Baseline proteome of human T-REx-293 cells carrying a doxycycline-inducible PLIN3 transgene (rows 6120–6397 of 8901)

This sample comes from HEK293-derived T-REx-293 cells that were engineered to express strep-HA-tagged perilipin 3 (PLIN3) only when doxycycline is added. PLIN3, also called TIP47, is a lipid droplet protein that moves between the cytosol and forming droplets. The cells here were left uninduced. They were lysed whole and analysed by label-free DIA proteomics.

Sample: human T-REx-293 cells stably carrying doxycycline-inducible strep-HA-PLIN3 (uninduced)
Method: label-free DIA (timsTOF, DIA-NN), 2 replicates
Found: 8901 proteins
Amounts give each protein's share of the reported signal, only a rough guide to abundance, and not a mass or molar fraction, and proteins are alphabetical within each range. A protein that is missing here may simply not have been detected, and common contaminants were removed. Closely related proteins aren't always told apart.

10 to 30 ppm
Phosphatidylserine lipase ABHD16A (ABHD16A) [O95870]
Actin-related protein 5 (ACTR5) [Q9H9F9]
Activin receptor type-2A (ACVR2A) [P27037]
Uncharacterized aarF domain-containing protein kinase 2 (ADCK2) [Q7Z695]
Adenylate cyclase type 6 (ADCY6) [O43306]
Aftiphilin (AFTPH) [Q6ULP2]
Angiogenic factor with G patch and FHA domains 1 (AGGF1) [Q8N302]
Protein AHNAK2 (AHNAK2) [Q8IVF2]
5-aminolevulinate synthase, non-specific, mitochondrial (ALAS1) [P13196]
UDP-N-acetylglucosamine transferase subunit ALG13 (ALG13) [Q9NP73]
Alpha-ketoglutarate-dependent dioxygenase alkB homolog 3 (ALKBH3) [Q96Q83]
Mineralization regulator ANKH (ANKH) [Q9HCJ1]
Ankyrin repeat domain-containing protein 11 (ANKRD11) [Q6UB99]
Ankyrin repeat domain-containing protein 16 (ANKRD16) [Q6P6B7]
AP-5 complex subunit mu-1 (AP5M1) [Q9H0R1]
Cotranscriptional regulator ARB2A (ARB2A) [Q8WUF8]
Brefeldin A-inhibited guanine nucleotide-exchange protein 3 (ARFGEF3) [Q5TH69]
ADP-ribosylation factor-related protein 1 (ARFRP1) [Q13795]
Rho GTPase-activating protein 19 (ARHGAP19) [Q14CB8]
Rho guanine nucleotide exchange factor 16 (ARHGEF16) [Q5VV41]
Rho guanine nucleotide exchange factor 18 (ARHGEF18) [Q6ZSZ5]
Arrestin domain-containing protein 1 (ARRDC1) [Q8N5I2]
Asparagine synthetase domain-containing protein 1 (ASNSD1) [Q9NWL6]
Polyamine-transporting ATPase 13A3 (ATP13A3) [Q9H7F0]
BBSome complex member BBS1 (BBS1) [Q8NFJ9]
Beclin-1 (BECN1) [Q14457]
BolA-like protein 3 (BOLA3) [Q53S33]
Bromodomain-containing protein 9 (BRD9) [Q9H8M2]
Bromodomain and WD repeat-containing protein 1 (BRWD1) [Q9NSI6]
Uncharacterized protein C5orf34 (C5orf34) [Q96MH7]
UPF0598 protein C8orf82 (C8orf82) [Q6P1X6]
Calcium-binding and coiled-coil domain-containing protein 1 (CALCOCO1) [Q9P1Z2]
Coiled-coil domain-containing protein 18 (CCDC18) [Q5T9S5]
Coiled-coil domain-containing protein 186 (CCDC186) [Q7Z3E2]
CD99 antigen (CD99) [P14209]
Cdc42 effector protein 1 (CDC42EP1) [Q00587]
Cyclin-dependent kinase 13 (CDK13) [Q14004]
CDK5 regulatory subunit-associated protein 2 (CDK5RAP2) [Q96SN8]
DNA replication factor Cdt1 (CDT1) [Q9H211]
Centrosomal protein of 152 kDa (CEP152) [O94986]
Centrosomal protein of 76 kDa (CEP76) [Q8TAP6]
Centrosomal protein of 78 kDa (CEP78) [Q5JTW2]
Cilia- and flagella-associated protein 53 (CFAP53) [Q96M91]
Cilia- and flagella-associated protein 97 (CFAP97) [Q9P2B7]
Claudin domain-containing protein 1 (CLDND1) [Q9NY35]
CNK3/IPCEF1 fusion protein (CNK3/IPCEF1/CNKSR3) [G9CGD6]
Protein cordon-bleu (COBL) [O75128]
Collagen alpha-1(VII) chain (COL7A1) [Q02388]
Coordinator of PRMT5 and differentiation stimulator (COPRS) [Q9NQ92]
Death domain-containing protein CRADD (CRADD) [P78560]
Carnitine O-acetyltransferase (CRAT) [P43155]
Cyclic AMP-responsive element-binding protein 5 (CREB5) [Q02930]
Disabled homolog 2 (DAB2) [P98082]
Death-associated protein kinase 1 (DAPK1) [P53355]
DDB1- and CUL4-associated factor 4 (DCAF4) [Q8WV16]
DDB1- and CUL4-associated factor 5 (DCAF5) [Q96JK2]
Phospholipase DDHD1 (DDHD1) [Q8NEL9]
Differentially expressed in FDCP 6 homolog (DEF6) [Q9H4E7]
DENN domain-containing protein 11 (DENND11) [A4D1U4]
DENN domain-containing protein 4C (DENND4C) [Q5VZ89]
DEP domain-containing protein 1B (DEPDC1B) [Q8WUY9]
Diacylglycerol kinase eta (DGKH) [Q86XP1]
Dehydrogenase/reductase SDR family member 13 (DHRS13) [Q6UX07]
Dehydrogenase/reductase SDR family member 2, mitochondrial (DHRS2) [Q13268]
Protein diaphanous homolog 2 (DIAPH2) [O60879]
Divergent protein kinase domain 1A (DIPK1A) [Q5T7M9]
Divergent protein kinase domain 1B (DIPK1B) [Q5VUD6]
DnaJ homolog subfamily B member 2 (DNAJB2) [P25686]
DnaJ homolog subfamily C member 12 (DNAJC12) [Q9UKB3]
Deoxynucleotidyltransferase terminal-interacting protein 1 (DNTTIP1) [Q9H147]
Diphthine methyltransferase (DPH7) [Q9BTV6]
Probable E3 ubiquitin-protein ligase DTX3 (DTX3) [Q8N9I9]
RNA/RNP complex-1-interacting phosphatase (DUSP11) [O75319]
Cytoplasmic dynein 2 light intermediate chain 1 (DYNC2LI1) [Q8TCX1]
ELL-associated factor 1 (EAF1) [Q96JC9]
Epidermal growth factor receptor (EGFR) [P00533]
EH domain-binding protein 1 (EHBP1) [Q8NDI1]
Very long chain fatty acid elongase 4 (ELOVL4) [Q9GZR5]
Putative EP400-like protein (EP400P1) [Q6ZTU2]
Enhancer of polycomb homolog 1 (EPC1) [Q9H2F5]
N-acetyltransferase ESCO2 (ESCO2) [Q56NI9]
Acyl-CoA (8-3)-desaturase (FADS1) [O60427]
Protein FAM135A (FAM135A) [Q9P2D6]
Protein FAM177A1 (FAM177A1) [Q8N128]
Protein FAM89A (FAM89A) [Q96GI7]
F-box only protein 11 (FBXO11) [Q86XK2]
F-box only protein 4 (FBXO4) [Q9UKT5]
F-box/SPRY domain-containing protein 1 (FBXO45) [P0C2W1]
F-box only protein 5 (FBXO5) [Q9UKT4]
F-box/WD repeat-containing protein 4 (FBXW4) [P57775]
Ferredoxin-2, mitochondrial (FDX2) [Q6P4F2]
Fibroblast growth factor 2 (FGF2) [P09038]
FHF complex subunit HOOK-interacting protein 1B (FHIP1B) [Q8N612]
Fidgetin-like protein 1 (FIGNL1) [Q6PIW4]
FIGNL1-interacting regulator of recombination and mitosis (FIRRM) [Q9NSG2]
Peptidyl-prolyl cis-trans isomerase FKBP7 (FKBP7) [Q9Y680]
Folliculin (FLCN) [Q8NFG4]
Formin-like protein 3 (FMNL3) [Q8IVF7]
Fibromodulin (FMOD) [Q06828]
Forkhead box protein J3 (FOXJ3) [Q9UPW0]
Forkhead box protein O1 (FOXO1) [Q12778]
Gamma-aminobutyric acid receptor-associated protein-like 1 (GABARAPL1) [Q9H0R8]
Polypeptide N-acetylgalactosaminyltransferase 14 (GALNT14) [Q96FL9]
Guided entry of tail-anchored proteins factor 1 (GET1) [O00258]
GMP reductase 1 (GMPR) [P36959]
Guanine nucleotide-binding protein G(z) subunit alpha (GNAZ) [P19086]
G-protein coupled receptor-associated sorting protein 2 (GPRASP2) [Q96D09]
Glutathione S-transferase A4 (GSTA4) [O15217]
Homeobox-containing protein 1 (HMBOX1) [Q6NT76]
Homeobox protein Hox-C11 (HOXC11) [O43248]
Homeobox protein Hox-C13 (HOXC13) [P31276]
Checkpoint protein HUS1 (HUS1) [O60921]
Intercellular adhesion molecule 5 (ICAM5) [Q9UMF0]
Little elongation complex subunit 2 (ICE2) [Q659A1]
Interferon gamma receptor 1 (IFNGR1) [P15260]
Protein IMPACT (IMPACT) [Q9P2X3]
Phosphatidylinositide phosphatase SAC2 (INPP5F) [Q9Y2H2]
Integrator complex subunit 5 (INTS5) [Q6P9B9]
Integrin alpha-1 (ITGA1) [P56199]
Integrin alpha-8 (ITGA8) [P53708]
Cysteine-rich protein 2-binding protein (KAT14) [Q9H8E8]
Kelch repeat and BTB domain-containing protein 7 (KBTBD7) [Q8WVZ9]
Lysine-specific demethylase 5C (KDM5C) [P41229]
Centrosomal protein kizuna (KIZ) [Q2M2Z5]
KxDL motif-containing protein 1 (KXD1) [Q9BQD3]
Kynurenine--oxoglutarate transaminase 1 (KYAT1) [Q16773]
Ragulator complex protein LAMTOR5 (LAMTOR5) [O43504]
Octanoyl-[acyl-carrier-protein]:protein N-octanoyltransferase LIPT2, mitochondrial (LIPT2) [A6NK58]
Leucine-rich repeats and immunoglobulin-like domains protein 3 (LRIG3) [Q6UXM1]
Low-density lipoprotein receptor-related protein 2 (LRP2) [P98164]
Leucine-rich repeat-containing protein 20 (LRRC20) [Q8TCA0]
U6 snRNA-associated Sm-like protein LSm7 (LSM7) [Q9UK45]
MAD2L1-binding protein (MAD2L1BP) [Q15013]
Mastermind-like protein 1 (MAML1) [Q92585]
Mitogen-activated protein kinase kinase kinase 2 (MAP3K2) [Q9Y2U5]
Mitogen-activated protein kinase kinase kinase 3 (MAP3K3) [Q99759]
Mitogen-activated protein kinase kinase kinase kinase 3 (MAP4K3) [Q8IVH8]
Mitogen-activated protein kinase 12 (MAPK12) [P53778]
E3 ubiquitin-protein ligase MARCHF6 (MARCHF6) [O60337]
E3 ubiquitin-protein ligase MARCHF7 (MARCHF7) [Q9H992]
Serine/threonine-protein kinase MARK1 (MARK1) [Q9P0L2]
Microtubule-associated serine/threonine-protein kinase 3 (MAST3) [O60307]
Colorectal mutant cancer protein (MCC) [P23508]
Mediator of RNA polymerase II transcription subunit 13 (MED13) [Q9UHV7]
Mediator of RNA polymerase II transcription subunit 19 (MED19) [A0JLT2]
Mediator of RNA polymerase II transcription subunit 29 (MED29) [Q9NX70]
Hepatocyte growth factor receptor (MET) [P08581]
Mitochondrial dynamics protein MIEF1 (MIEF1) [Q9NQG6]
MIT domain-containing protein 1 (MITD1) [Q8WV92]
MAP kinase-interacting serine/threonine-protein kinase 1 (MKNK1) [Q9BUB5]
Protein AF-9 (MLLT3) [P42568]
Motor neuron and pancreas homeobox protein 1 (MNX1) [P50219]
Motile sperm domain-containing protein 1 (MOSPD1) [Q9UJG1]
Large ribosomal subunit protein mL52 (MRPL52) [Q86TS9]
Mitochondrial fission regulator 2 (MTFR2) [Q6P444]
Probable N-acetyltransferase 14 (NAT14) [Q8WUY8]
Nuclear receptor coactivator 2 (NCOA2) [Q15596]
Nuclear receptor coactivator 7 (NCOA7) [Q8NI08]
NK-tumor recognition protein (NKTR) [P30414]
NACHT, LRR and PYD domains-containing protein 2 (NLRP2) [Q9NX02]
GATOR1 complex protein NPRL3 (NPRL3) [Q12980]
Nuclear receptor-binding factor 2 (NRBF2) [Q96F24]
Diphosphoinositol polyphosphate phosphohydrolase 3-alpha (NUDT10/NUDT11) [Q8NFP7]
ORC ubiquitin ligase 1 (OBI1) [Q5W0B1]
ORM1-like protein 3 (ORMDL3) [Q8N138]
Oxysterol-binding protein-related protein 7 (OSBPL7) [Q9BZF2]
OTU domain-containing protein 7B (OTUD7B) [Q6GQQ9]
Endoplasmic reticulum protein SC65 (P3H4) [Q92791]
Poly [ADP-ribose] polymerase 2 (PARP2) [Q9UGN5]
Probable proline--tRNA ligase, mitochondrial (PARS2) [Q7L3T8]
InaD-like protein (PATJ) [Q8NI35]
Proprotein convertase subtilisin/kexin type 6 (PCSK6) [P29122]
Programmed cell death protein 7 (PDCD7) [Q8N8D1]
High affinity cGMP-specific 3',5'-cyclic phosphodiesterase 9A (PDE9A) [O76083]
[Pyruvate dehydrogenase (acetyl-transferring)] kinase isozyme 2, mitochondrial (PDK2) [Q15119]
[Pyruvate dehydrogenase [acetyl-transferring]]-phosphatase 2, mitochondrial (PDP2) [Q9P2J9]
PHD finger protein 20-like protein 1 (PHF20L1) [A8MW92]
Pleckstrin homology-like domain family A member 3 (PHLDA3) [Q9Y5J5]
PRKCA-binding protein (PICK1) [Q9NRD5]
Homeobox protein PKNOX1 (PKNOX1) [P55347]
Cytosolic phospholipase A2 (PLA2G4A) [P47712]
1-phosphatidylinositol 4,5-bisphosphate phosphodiesterase beta-4 (PLCB4) [Q15147]
Mitochondrial cardiolipin hydrolase (PLD6) [Q8N2A8]
Pogo transposable element with KRAB domain (POGK) [Q9P215]
Protein O-mannosyl-transferase 2 (POMT2) [Q9UKY4]
Protein kinase C eta type (PRKCH) [P24723]
Prostate tumor-overexpressed gene 1 protein (PTOV1) [Q86YD1]
Tyrosine-protein phosphatase non-receptor type 12 (PTPN12) [Q05209]
Ras-related protein Rab-22A (RAB22A) [Q9UL26]
RPA-related protein RADX (RADX) [Q6NSI4]
RalA-binding protein 1 (RALBP1) [Q15311]
Rabenosyn-5 (RBSN) [Q9H1K0]
Roquin-1 (RC3H1) [Q5TC82]
E3 ubiquitin-protein ligase RFWD3 (RFWD3) [Q6PCD5]
Regulator of G-protein signaling 19 (RGS19) [P49795]
Receptor-interacting serine/threonine-protein kinase 1 (RIPK1) [Q13546]
RecQ-mediated genome instability protein 2 (RMI2) [Q96E14]
E3 ubiquitin-protein ligase RNF10 (RNF10) [Q8N5U6]
E3 ubiquitin ligase RNF121 (RNF121) [Q9H920]
E3 ubiquitin-protein ligase RNF167 (RNF167) [Q9H6Y7]
AP-4 complex accessory subunit RUSC1 (RUSC1) [Q9BVN2]
Succinate dehydrogenase assembly factor 2, mitochondrial (SDHAF2) [Q9NX18]
SEC14-like protein 1 (SEC14L1) [Q92503]
Sentrin-specific protease 8 (SENP8) [Q96LD8]
Secretion-regulating guanine nucleotide exchange factor (SERGEF) [Q9UGK8]
Histone-lysine N-methyltransferase SETMAR (SETMAR) [Q53H47]
Solute carrier family 12 member 4 (SLC12A4) [Q9UP95]
Solute carrier family 23 member 2 (SLC23A2) [Q9UGH3]
Solute carrier family 25 member 32 (SLC25A32) [Q9H2D1]
Sodium-coupled neutral amino acid transporter 7 (SLC38A7) [Q9NVC3]
Cystine/glutamate transporter (SLC7A11) [Q9UPY5]
Sodium/hydrogen exchanger 6 (SLC9A6) [Q92581]
Sorting nexin-15 (SNX15) [Q9NRS6]
Son of sevenless homolog 1 (SOS1) [Q07889]
Transcription factor Sp3 (SP3) [Q02447]
Squalene monooxygenase (SQLE) [Q14534]
Protein phosphatase Slingshot homolog 1 (SSH1) [Q8WYL5]
Suppressor of tumorigenicity 7 protein (ST7) [Q9NRC1]
AMSH-like protease (STAMBPL1) [Q96FJ0]
Metalloreductase STEAP2 (STEAP2) [Q8NFT2]
Stromal interaction molecule 2 (STIM2) [Q9P246]
Stathmin-3 (STMN3) [Q9NZ72]
STAGA complex 65 subunit gamma (SUPT7L) [O94864]
Histone-lysine N-methyltransferase SUV39H1 (SUV39H1) [O43463]
Synaptojanin-1 (SYNJ1) [O43426]
Synemin (SYNM) [O15061]
Synergin gamma (SYNRG) [Q9UMZ2]
TATA box-binding protein-associated factor RNA polymerase I subunit B (TAF1B) [Q53T94]
Transcription initiation factor TFIID subunit 4 (TAF4) [O00268]
Protein TANC2 (TANC2) [Q9HCD6]
Deoxyribonuclease TATDN3 (TATDN3) [Q17R31]
TBC1 domain family member 22A (TBC1D22A) [Q8WUA7]
TBC1 domain family member 7 (TBC1D7) [Q9P0N9]
Transcription elongation factor A protein-like 1 (TCEAL1) [Q15170]
Transcription elongation factor A protein-like 3 (TCEAL3) [Q969E4]
Transcription elongation factor A protein-like 4 (TCEAL4) [Q96EI5]
Transcription factor E2-alpha (TCF3) [P15923]
Terminal nucleotidyltransferase 4A (TENT4A) [Q5XG87]
Transcription factor AP-2-alpha (TFAP2A) [P05549]
Transforming growth factor beta-1 proprotein (TGFB1) [P01137]
TGF-beta receptor type-1 (TGFBR1) [P36897]
Trimethylguanosine synthase (TGS1) [Q96RS0]
Rho guanine nucleotide exchange factor TIAM1 (TIAM1) [Q13009]
Transducin-like enhancer protein 1 (TLE1) [Q04724]
Transmembrane protein 104 (TMEM104) [Q8NE00]
Transmembrane protein 128 (TMEM128) [Q5BJH2]
Tropomodulin-2 (TMOD2) [Q9NZR1]
E3 ubiquitin-protein ligase Topors (TOPORS) [Q9NS56]
Quinone oxidoreductase PIG3 (TP53I3) [Q53FA7]
Tubulin polyglutamylase complex subunit 1 (TPGS1) [Q6ZTW0]
TNF receptor-associated factor 6 (TRAF6) [Q9Y4K3]
Trafficking protein particle complex subunit 12 (TRAPPC12) [Q8WVT3]
tRNA selenocysteine 1-associated protein 1 (TRNAU1AP) [Q9NX07]
TSC22 domain family protein 4 (TSC22D4) [Q9Y3Q8]
Tetratricopeptide repeat protein 17 (TTC17) [Q96AE7]
Ubiquitin-conjugating enzyme E2 E2 (UBE2E2) [Q96LR5]
Ceramide glucosyltransferase (UGCG) [Q16739]
RING finger protein unkempt homolog (UNK) [Q9C0B0]
Ubiquitin carboxyl-terminal hydrolase 20 (USP20) [Q9Y2K6]
Ubiquitin carboxyl-terminal hydrolase 46 (USP46) [P62068]
Vacuolar protein sorting-associated protein 37A (VPS37A) [Q8NEZ2]
WD repeat and coiled-coil-containing protein (WDCP) [Q9H6R7]
Zinc finger and BTB domain-containing protein 10 (ZBTB10) [Q96DT7]
Zinc finger and BTB domain-containing protein 21 (ZBTB21) [Q9ULJ3]
Zinc finger CCCH domain-containing protein 10 (ZC3H10) [Q96K80]
rRNA N(6)-adenosine-methyltransferase ZCCHC4 (ZCCHC4) [Q9H5U6]
Palmitoyltransferase ZDHHC20 (ZDHHC20) [Q5W0Z9]
Palmitoyltransferase ZDHHC5 (ZDHHC5) [Q9C0B5]
Protein zer-1 homolog (ZER1) [Q7Z7L7]
Zinc finger protein-like 1 (ZFPL1) [O95159]
Zinc finger FYVE domain-containing protein 1 (ZFYVE1) [Q9HBF4]
Zinc finger protein with KRAB and SCAN domains 8 (ZKSCAN8) [Q15776]
Zinc finger protein 330 (ZNF330) [Q9Y3S2]
Zinc finger protein 48 (ZNF48) [Q96MX3]
Zinc finger protein 576 (ZNF576) [Q9H609]
Zinc finger protein 706 (ZNF706) [Q9Y5V0]
Zinc finger protein 780B (ZNF780B) [Q9Y6R6]
Zinc finger and SCAN domain-containing protein 25 (ZSCAN25) [Q6NSZ9]